SPOPL Speckle-type POZ protein-like, Homo sapiens

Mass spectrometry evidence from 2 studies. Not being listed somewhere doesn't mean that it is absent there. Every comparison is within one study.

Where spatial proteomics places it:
nucleus; NCI-H727 cells

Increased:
MLN4924 (2 µM, 6 h) vs DMSO — human HEK293T cells — quantified only in MLN4924 6 h (n=3)
MLN4924 (2 µM, 24 h) vs DMSO — human HEK293T cells — quantified only in MLN4924 24 h (n=3)